nadA (Quinolinate synthase A) in Acinetobacter baumannii

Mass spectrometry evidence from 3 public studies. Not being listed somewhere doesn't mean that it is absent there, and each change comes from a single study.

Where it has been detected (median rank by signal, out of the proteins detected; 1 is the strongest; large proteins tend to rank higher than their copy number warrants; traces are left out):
cultured cells; #580 of 1800 (3 studies, 560 to 860)

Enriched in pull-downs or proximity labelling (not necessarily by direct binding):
avidin pull-downs from Acinetobacter baumannii ATCC 19606 cells | XP probe pull-down vs DMSO without probe | 3.4x (n=3)
avidin pull-downs from cytosol of Acinetobacter baumannii ATCC 19606 cells | XPP probe vs DMSO, UV irradiated, cytosol | 2.1x (n=4)
avidin pull-downs from cytosol of Acinetobacter baumannii ATCC 19606 cells | XPP probe vs DMSO, no UV, cytosol | 2.3x (n=4)